## ENGASE1 (Cytosolic endo-beta-N-acetylglucosaminidase 1), Arabidopsis thaliana [F4JZC2]

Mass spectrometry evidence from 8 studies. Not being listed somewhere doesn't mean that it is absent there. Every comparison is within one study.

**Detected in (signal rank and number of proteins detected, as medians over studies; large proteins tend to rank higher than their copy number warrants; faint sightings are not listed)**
root; no. 3000 of 5700 (4 studies, 2100 to 3600)
seedling; no. 3200 of 4900 (2 studies, 2800 to 3700)

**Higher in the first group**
leaves of mature rosette of Arabidopsis thaliana; ciaf1-1 mutant vs wild type Col-0: 1.4x (n=2)
Arabidopsis thaliana Col-0 plants; carbon starvation vs control with carbon: 3.5x (n=4)
Arabidopsis thaliana Col-0 plants; nitrogen starvation vs control with nitrogen: 1.8x (n=4)
Arabidopsis thaliana plants; carbon starvation vs control with carbon, in atg5 knockout: 3x (n=4)
Arabidopsis thaliana plants; nitrogen starvation vs control with nitrogen, in atg8 nine-gene mutant: 2.1x (n=4)

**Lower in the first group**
Arabidopsis thaliana plants; carbon starvation vs control with carbon, in atg8 nine-gene mutant: 1.6x (n=4)